**Git2 ARF GTPase-activating protein GIT2, Mus musculus [Q9JLQ2]**

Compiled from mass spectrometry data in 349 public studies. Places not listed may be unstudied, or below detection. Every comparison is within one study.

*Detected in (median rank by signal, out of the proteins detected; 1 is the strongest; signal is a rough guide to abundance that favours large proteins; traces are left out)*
- AML cells [#500 of 5600 (1 study)]
- induced regulatory T cells [#510 of 3800 (1 study)]
- bone marrow inflammatory monocytes [#690 of 6700 (1 study)]
- bone marrow neutrophils [#560 of 4000 (3 studies, 500 to 1200)]
- T cells [#760 of 6100 (3 studies, 180 to 1600)]
- liver sinusoidal endothelial cells [#810 of 6500 (1 study)]
- B cells [#780 of 6000 (3 studies, 780 to 990)]
- liver endothelial cells [#700 of 4100 (1 study)]
- GT1-7 cells [#730 of 4200 (1 study)]
- bone marrow monocytes [#720 of 4100 (1 study)]
- lung neutrophils [#720 of 4000 (2 studies, 490 to 940)]
- CD4+ T cells [#900 of 6100 (9 studies, middle half 740 to 1200)]
- pancreatic cancer cells [#1000 of 7100 (1 study)]
- Th17 cells [#970 of 6000 (1 study)]
- spleen T cells [#720 of 3300 (1 study)]
- spleen B cells [#960 of 5900 (2 studies, 940 to 990)]
- activated CD4+ T cells [#860 of 4600 (2 studies, 690 to 1000)]
- blood progenitor cells [#1200 of 8300 (1 study)]
- activated splenocytes [#980 of 5000 (1 study)]
- Th2 cells [#1200 of 7200 (2 studies, 800 to 1600)]
- primary myoblasts [#1100 of 6000 (1 study)]
- naive CD8+ T cells [#980 of 4700 (2 studies, 920 to 1000)]
- kidney glomerulus [#1300 of 8800 (1 study)]
- cultured microglia [#1200 of 7000 (1 study)]
- microglia [#1100 of 6000 (9 studies, middle half 940 to 1600)]
- dorsal root ganglion macrophages [#630 of 1900 (1 study)]
- thymus [#1400 of 7800 (3 studies, 1000 to 2300)]
- MutuDC cells [#1300 of 6400 (1 study)]
- naive CD4+ T cells [#960 of 3500 (4 studies, 280 to 1000)]
- activated B cells [#1500 of 7800 (2 studies, 1200 to 1700)]
- bone marrow pro/pre-B cells [#1100 of 4200 (1 study)]
- peritoneal mast cells [#1200 of 4700 (1 study)]
- cytotoxic T cells [#1400 of 6600 (5 studies, 1300 to 1700)]
- peritoneal exudate cells [#1200 of 4700 (1 study)]
- preosteoclasts [#1300 of 5600 (1 study)]
- blood basophils [#1000 of 3700 (1 study)]
- spinal cord macrophages [#1600 of 8400 (1 study)]
- lung tumor [#1300 of 5500 (1 study)]
- synovial fluid cells [#1000 of 3100 (1 study)]
- bone marrow-derived macrophages [#1500 of 6100 (9 studies, middle half 1000 to 1600)]
- bEnd.3 cells [#1400 of 5300 (2 studies)]
- mast cells [#1600 of 6600 (1 study)]
- glomeruli [#2000 of 9700 (1 study)]
- natural killer cells [#1300 of 4600 (2 studies, 1000 to 1700)]
- forearm bone [#1600 of 6400 (1 study)]
- CD8+ T cells [#1700 of 6600 (13 studies, middle half 1300 to 2300)]
- MH22a cells [#1700 of 6300 (1 study)]
- marginal zone B cells [#1500 of 4900 (1 study)]
- splenic marginal zone B cells [#1500 of 4900 (1 study)]
- femur [#1700 of 6200 (1 study)]
- type II pneumocytes [#880 of 1600 (1 study)]
- γδT17 cells [#1700 of 6100 (1 study)]
- lymph node T cells [#1900 of 7000 (1 study)]
- pre-B cells [#1200 of 3000 (2 studies, 730 to 1700)]
- spleen [#1800 of 6600 (11 studies, middle half 1500 to 2300)]
- thoracic aorta [#2000 of 7900 (1 study)]
- pelvis [#1800 of 6100 (1 study)]
- inhibitory forebrain neurons [#1400 of 3800 (1 study)]
- cerebellum [#1800 of 5700 (8 studies, middle half 1700 to 2400)]
- RAW264.7 cells [#1700 of 5100 (4 studies, 790 to 2000)]
- spermatogonia [#1800 of 5900 (2 studies, 1400 to 2300)]
- gonadal white adipocytes [#2100 of 7600 (1 study)]
- diaphragm [#1900 of 6100 (1 study)]
- Hoxb8-derived neutrophils [#1500 of 3900 (1 study)]
- lung [#1900 of 6300 (15 studies, middle half 1600 to 2500)]
- bone marrow-derived dendritic cells [#1400 of 3200 (1 study)]
- bone marrow [#2000 of 6200 (3 studies, 1500 to 2800)]
- blood myeloid cells [#1900 of 6000 (1 study)]
- preMegE bone marrow progenitors [#1600 of 4200 (1 study)]
- brain endothelial cells [#1800 of 4900 (4 studies, 840 to 3500)]
- aorta [#1700 of 4600 (2 studies, 960 to 2500)]
- iKras PDAC cells [#1800 of 5100 (1 study)]
- splenic CD4+ T cells [#1100 of 1700 (1 study)]
- leukemia stem cells [#2000 of 6100 (2 studies, 700 to 3400)]
- Ba/F3 cells [#1800 of 4900 (3 studies, 1700 to 2600)]
- peritoneal macrophages [#2200 of 6800 (1 study)]
- macrophages [#2000 of 5500 (2 studies, 1700 to 2200)]
- osteoclasts [#1600 of 3400 (1 study)]
- primary neurons [#2600 of 9200 (1 study)]
- Hepa 1-6 cells [#2400 of 7800 (1 study)]
- mesangial cells [#1600 of 3500 (1 study)]
- Hoxb8-derived macrophages [#2000 of 5100 (2 studies)]
- podocytes [#2400 of 7400 (1 study)]
- cortical neurons (Mus musculus with West Nile virus) [#1900 of 4800 (1 study)]
- alveolar macrophages [#1800 of 4000 (1 study)]
- cardiac endothelial cells [#1300 of 2100 (1 study)]
- heart left ventricle [#1900 of 4700 (2 studies, 1700 to 2100)]
- Purkinje cells [#1400 of 2600 (1 study)]
- epididymal white adipose tissue [#2200 of 6200 (3 studies, 1400 to 3700)]
- fetal liver HSPCs [#1800 of 3800 (1 study)]
- spermatocytes [#2400 of 7000 (1 study)]
- hematopoietic progenitor cells [#2300 of 6600 (1 study)]
- calvaria [#2000 of 4600 (1 study)]
- preCFU-E bone marrow progenitors [#1900 of 4400 (1 study)]
- visceral adipose tissue [#2300 of 6400 (2 studies, 2100 to 2500)]
- splenic red pulp macrophages [#2300 of 6400 (1 study)]
- brown adipose tissue [#2200 of 5300 (4 studies, 1600 to 3100)]
- subcutaneous adipose tissue [#2300 of 6200 (2 studies, 2200 to 2500)]
- testis [#2700 of 8400 (3 studies, 2200 to 5100)]
- CLU177 cells [#1900 of 4100 (1 study)]
- immortalized macrophages [#1800 of 3400 (2 studies, 1100 to 2400)]
- liver-recruited macrophages [#2100 of 4600 (1 study)]
- T-cell blasts [#2000 of 4100 (1 study)]
- glomerular endothelial cells [#2000 of 4000 (1 study)]
- subcutaneous white adipose tissue [#2600 of 6900 (2 studies, 2400 to 2800)]
- forebrain [#2800 of 7600 (1 study)]
- fibroblasts [#2800 of 7900 (1 study)]
- right atrium [#2400 of 5500 (2 studies, 2200 to 2500)]
- Hoxb8 progenitor cells [#2200 of 4800 (1 study)]
- pancreatic epithelial cells [#2400 of 5400 (1 study)]
- left atrium [#2400 of 5300 (2 studies, 2300 to 2500)]
- gastrocnemius muscle [#2200 of 4300 (2 studies, 2100 to 2300)]
- ovary [#2800 of 6900 (2 studies, 2700 to 2900)]
- muscle-tendon junction [#2000 of 3400 (1 study)]
- tenocytes [#2600 of 6200 (1 study)]
- small intestine [#2800 of 6900 (1 study)]
- spinal cord neural stem cells [#2500 of 5400 (1 study)]
- embryonic fibroblasts [#2800 of 6800 (13 studies, middle half 2500 to 3500)]
- J774A.1 cells [#2700 of 5900 (1 study)]
- left ventricle [#2400 of 4800 (3 studies, 2000 to 3100)]
- mIMCD-3 cells [#2400 of 4700 (1 study)]
- immortalized bone marrow-derived macrophages [#2300 of 4400 (5 studies, 1400 to 2500)]
- quadriceps muscle [#2400 of 4700 (2 studies, 2000 to 2800)]
- mini-oocytes [#2800 of 6000 (1 study)]
- BMA3.1A7 cells [#2700 of 5500 (1 study)]
- colon (Mus musculus with Citrobacter rodentium) [#2500 of 4700 (1 study)]
- heart [#2500 of 4900 (9 studies, middle half 1900 to 3100)]
- right ventricle [#2500 of 4900 (3 studies, 2200 to 2900)]
- skeletal muscle [#2600 of 5100 (4 studies, 1400 to 3600)]
- IMG microglial cells [#3300 of 7700 (2 studies, 2400 to 4100)]
- cortical neurons [#2900 of 6000 (5 studies, 910 to 5300)]
- muscle [#2200 of 3500 (1 study)]
- cortical GFP-negative cells [#2200 of 3200 (1 study)]
- lung fibroblasts [#3200 of 7100 (1 study)]
- adipose tissue [#3200 of 6500 (1 study)]
- embryonic cerebral cortex [#3100 of 6200 (2 studies, 2500 to 3800)]
- cardiac outflow tract [#3100 of 6200 (1 study)]
- spinal cord stem cell cultures [#2800 of 4900 (1 study)]
- hippocampus [#3300 of 6900 (6 studies, 2000 to 4700)]
- round spermatids [#3400 of 7000 (1 study)]
- hepatoma cells [#3800 of 8600 (1 study)]
- cerebral cortex [#3400 of 7000 (5 studies, 2200 to 4600)]
- soleus muscle [#2800 of 4900 (4 studies, 1900 to 3500)]
- kidney medullary cells [#2700 of 4200 (1 study)]
- muscle stem cells [#3200 of 5900 (2 studies, 2200 to 4100)]
- striatum [#3500 of 7200 (2 studies, 3200 to 3800)]
- posterior presomitic mesoderm [#3600 of 7400 (1 study)]
- glomerulus [#2700 of 4200 (5 studies, 940 to 2700)]
- BV-2 cells [#3500 of 7100 (2 studies, 2900 to 4200)]
- embryonic stem cells [#3600 of 7200 (7 studies, 2900 to 5000)]
- full-grown oocytes [#2800 of 4200 (1 study)]
- kidney [#3500 of 6700 (11 studies, middle half 2900 to 3600)]
- colon [#4000 of 8800 (3 studies, 3900 to 5000)]
- cardiomyocytes [#3300 of 5800 (2 studies, 3200 to 3300)]
- brain [#3600 of 6900 (13 studies, middle half 2900 to 4200)]
- cecum [#2800 of 4200 (1 study)]
- small cell lung cancer cells [#3300 of 5700 (1 study)]
- B16-F10 cells [#3800 of 7400 (1 study)]
- ML-1 cells [#3700 of 7000 (1 study)]
- somites [#3900 of 7500 (1 study)]
- E0771 cells [#3500 of 6000 (1 study)]
- sciatic nerve [#3800 of 7100 (2 studies, 3800 to 3900)]
- pancreas [#4100 of 7900 (1 study)]
- stomach [#4100 of 8000 (2 studies, 4000 to 4200)]
- anterior presomitic mesoderm [#4000 of 7500 (1 study)]
- liver [#3700 of 6400 (27 studies, middle half 2700 to 4000)]
- paw skin [#3800 of 6900 (2 studies, 3500 to 4200)]
- hippocampal neurons [#4000 of 7300 (2 studies, 3900 to 4000)]
- intestine [#4100 of 7600 (3 studies, 1700 to 4200)]
- C2C12 myotubes [#3500 of 5300 (2 studies, 2500 to 4400)]
- LM3 cells [#3600 of 5800 (1 study)]
- NIH-3T3 cells [#4000 of 6800 (3 studies, 3200 to 4400)]
- embryo head [#4200 of 7400 (1 study)]
- lung adenocarcinoma cells [#3700 of 5500 (1 study)]
- skin fibroblasts [#3600 of 5400 (1 study)]
- hypothalamus [#4000 of 6600 (2 studies, 3600 to 4400)]
- C2C12 cells [#4300 of 7200 (1 study)]
- dorsal root ganglion [#4900 of 8800 (2 studies, 4400 to 5400)]
- hepatocytes [#4600 of 7700 (2 studies, 4300 to 4900)]
- pluripotent stem cells [#4500 of 7000 (1 study)]
- kidney tubules [#4400 of 6600 (1 study)]
- gonadal adipose tissue [#4400 of 6400 (1 study)]

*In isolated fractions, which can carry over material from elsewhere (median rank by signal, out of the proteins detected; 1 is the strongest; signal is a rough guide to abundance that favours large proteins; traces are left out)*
- lung, nuclear extract [#820 of 7400 (1 study)]
- bone marrow, cytoplasm [#870 of 7300 (1 study)]
- brain endothelial cells, extracellular vesicles [#720 of 4900 (1 study)]
- bone marrow-derived dendritic cells, phagosomes [#510 of 2300 (1 study)]
- bone marrow neutrophils, neutrophil extracellular traps [#780 of 4600 (1 study)]
- MH-S cells, extracellular vesicles [#910 of 4300 (1 study)]
- J774 macrophages, light membranes [#840 of 3100 (1 study)]
- bone marrow neutrophils, neutrophil extracellular traps (Mus musculus with SFTS virus) [#1000 of 4200 (1 study)]
- gonadal white adipocytes, culture medium [#1800 of 6900 (1 study)]

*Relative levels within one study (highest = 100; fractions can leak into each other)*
- mesangial cells 100, glomerular endothelial cells 66, podocytes 23
- thymus 100, spleen 73, kidney 28, lung 2
- microglia 100, cultured microglia 75, BV-2 cells 15
- cerebellum 100, cerebral cortex 48, hippocampus 47
- lung 100, bone marrow 93, spleen 68, subcutaneous white adipose tissue 45, down to large intestine 28
- cerebellum 100, olfactory bulb 33, tectum 31, hippocampus 31, down to striatum 26
- fractions of 4T1 cells: large extracellular vesicles 100, small extracellular vesicles 82, 2800 g pellet 47, blebbisomes 43, down to motile vesicles 25

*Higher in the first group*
- EpCAM+ colonic epithelial cells sorted from distal colon of C57BL/6 mice; C. rodentium-attached vs non-attached cells, wild-type infection at 6 dpi: 1.4-fold (n=3)
- corpus callosum of mice; lysolecithin lesion at 7 dpi vs no injection: 2.6-fold (n=4)
- corpus callosum of mice; lysolecithin lesion at 14 dpi vs no injection: 3.2-fold (n=5)
- neutrophils differentiated from mouse Hoxb8 cells for 4 days vs mouse Hoxb8 cell-derived progenitors, before differentiation; day 4 neutrophils vs day 0 progenitors, control cells: 2-fold (n=3)
- livers of 5-week-old HyD-LIR flox/flox mice; hepatocyte-specific HyD-LIR-Venus expression (Alb-Cre) vs HyD-LIR flox/flox control without Cre: 1.6-fold
- cytoplasmic fraction of livers from 3-month-old C57BL/6 mice; hepatocyte-specific Atg7 knockout vs control: 2.1-fold
- cytoplasmic fraction of livers from 3-month-old C57BL/6 mice; hepatocyte Atg7 knockout with p62 S351A vs control: 1.7-fold
- oocyte-like cells (mini-oocytes) induced in culture from mouse embryonic stem cells vs fully grown oocytes collected from ovaries of mice; 8F mini-oocytes (day 21) vs in vivo fully grown oocytes: 2.1-fold (n=3)
- spleen of C57BL/6J mice; 4 weeks vs 1 week of age: 1.7-fold (n=10)

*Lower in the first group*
- primary B cells from mouse lymph nodes, activated in culture; LPS + IL-4 stimulation vs naive: 2.4-fold (n=3)
- primary B cells from mouse lymph nodes; activated vs naive: 4.2-fold (n=3)
- CD19+ B cells sorted from lymph nodes of adult C57BL/6 mice; LPS and IL-4 (24 h) vs naive: 2.7-fold (n=3)
- B cells purified from lymph nodes of adult C57BL/6 mice; anti-CD40 (40 h) vs naive: 2.9-fold (n=3)
- B cells purified from lymph nodes of adult C57BL/6 mice; anti-CD40 + IL-4 (40 h) vs naive: 4.7-fold (n=3)
- B cells purified from lymph nodes of adult C57BL/6 mice; anti-IgM (40 h) vs naive: 3.3-fold (n=3)
- B cells purified from lymph nodes of adult C57BL/6 mice; anti-IgM + anti-CD40 (40 h) vs naive: 4.2-fold (n=3); this study has 2 more such comparisons
- C2C12 mouse myotubes; sorafenib vs DMSO: quantified only in DMSO control (n=3)
- primary CD4+ T cells from mice transduced with an empty vector; CD3/CD28 activation for 48 h vs non-stimulated, empty vector: 1.7-fold (n=4)
- CD8+ T cells from wild-type mice; CD3/CD28 stimulation for 48 h vs not stimulated, Foxk1 knockout: 2.4-fold (n=4)
- mouse embryonic fibroblasts and early iPSC colonies during reprogramming with Yamanaka factors; CYLD-deficient vs wild-type, day 4 of reprogramming: 1.7-fold (n=3)
- mouse embryonic stem cells (E14TG2a) differentiated towards epiblast-like cells; 48 h of epiblast-like cell induction vs untreated: 2.7-fold (n=4)
- mouse embryonic stem cells (E14TG2a) differentiated towards epiblast-like cells; 72 h of epiblast-like cell induction vs untreated: 2.2-fold (n=4)
- YFP-high sorted Purkinje neurons of mice; Mfn2 knockout vs control, at 8 weeks: 1.8-fold (n=3)
- sorted male germ cells from mouse testis; zygotene vs leptotene spermatocytes: 1.6-fold (n=3)
- flow-sorted splenic CD4+ T cells from Plasmodium chabaudi-infected mice at day 6 of infection; activated (CD11a-positive) vs control (CD11a-negative) CD4+ T cells, in P2rx7 knockout mice: 1.7-fold (n=3)

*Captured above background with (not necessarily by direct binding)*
- streptavidin pull-downs of biotinylated proteins from mouse im-PSC-C2 pancreatic fibroblasts; BirA*-GIT1 proximity labelling vs BirA* alone: quantified only in GIT1 bait (n=3)
- streptavidin pull-downs of biotinylated proteins from mouse im-PSC-C2 pancreatic fibroblasts; BirA*-β-Pix proximity labelling vs BirA* control: quantified only in β-Pix bait (n=3)

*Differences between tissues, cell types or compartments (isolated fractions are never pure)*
- extracellular vesicles from mouse 4T1 breast cancer cells; MoVes vs small EVs: 3-fold lower (n=3)
- extracellular vesicles from mouse 4T1 breast cancer cells; MoVes vs large EVs: 4.7-fold lower (n=3)
- Mus musculus; isolated brain endothelial cells vs full brain tissue: 3.5-fold higher (n=4)
- Mus musculus; cerebellum vs frontal cortex: 3.8-fold higher (n=8)
- Mus musculus; liver vs brain: 1.4-fold lower (n=2)
- Mus musculus nuclear extract; lung vs liver, ZT7: 2.9-fold higher (n=3)
- Mus musculus nuclear extract; lung vs liver, ZT10: 4.3-fold higher (n=3)
- Mus musculus; podocytes vs endothelial cells: 2.3-fold lower (n=5)
- Mus musculus T-cell blasts; exosomes vs parental cell lysate: 6.2-fold lower (n=3)
- Mus musculus T-cell blasts; exosomes vs parental cell lysate: 4.1-fold lower (n=3)

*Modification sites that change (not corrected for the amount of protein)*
- S359 phosphorylation (Q9JLQ2): mouse Ba/F3 pro-B cells expressing JAK2; JAK2 V617F vs wild-type JAK2, both untreated: 2.3-fold lower (n=4)
- S359 phosphorylation (Q9JLQ2): mouse Ba/F3 pro-B cells expressing JAK2 V617F; Ybx1 shRNA knockdown vs non-targeting shRNA: quantified only in shNT control (n=4)
- S393 phosphorylation (Q9JLQ2): mouse Ba/F3 cells expressing FLT3-ITD with the insertion in the juxtamembrane domain; quizartinib (24 h) vs untreated: 1.7-fold higher (n=4)
- S396 phosphorylation (Q9JLQ2): cortex of 4-6 week-old mice; TrkC D240A;D242A knock-in vs wild type: 1.5-fold lower (n=4)
- S396 phosphorylation (Q9JLQ2): immortalised PER2::LUC mouse embryonic fibroblasts; 9 µM SP600125 (24 h) vs vehicle: 2.9-fold higher (n=4)
- S448 phosphorylation (Q9JLQ2): hippocampus of adult male C57BL/6N mice; pilocarpine-induced status epilepticus vs mock treatment, both 4 h after, diazepam given to both: 1.4-fold higher (n=4)
- S449 phosphorylation (Q9JLQ2): mouse Ba/F3 cells expressing FLT3-ITD with the insertion in the juxtamembrane domain; quizartinib (24 h) vs untreated: 2.1-fold higher (n=4)
- S459 phosphorylation (Q9JLQ2): ULK1/ULK2 double knockout mouse embryonic fibroblasts; HBSS starvation (1 h) vs fed DMEM, in ULK1-re-expressing cells: 1.6-fold lower (n=5)
- S463 phosphorylation (Q9JLQ2): mouse Ba/F3 pro-B cells expressing JAK2; EPO vs untreated, wild-type JAK2: 1.8-fold higher (n=4)
- S463 phosphorylation (Q9JLQ2): mouse Ba/F3 pro-B cells expressing JAK2; ruxolitinib and EPO vs EPO alone, wild-type JAK2: 1.5-fold lower (n=4)
- S463 phosphorylation (Q9JLQ2): mouse NMuMG mammary epithelial cells stably expressing the indicated construct; Fgfr2 lacking exon 18 vs full-length Fgfr2: 1.6-fold lower (n=4)
- S563 phosphorylation (Q9JLQ2): mouse NMuMG mammary epithelial cells stably expressing the indicated construct; Fgfr2 lacking exon 18 overexpression vs GFP: quantified only in GFP control (n=4)
- S563 phosphorylation (Q9JLQ2): mouse NMuMG mammary epithelial cells stably expressing the indicated construct; Fgfr2 lacking exon 18 vs full-length Fgfr2: quantified only in Fgfr2-FL (n=4)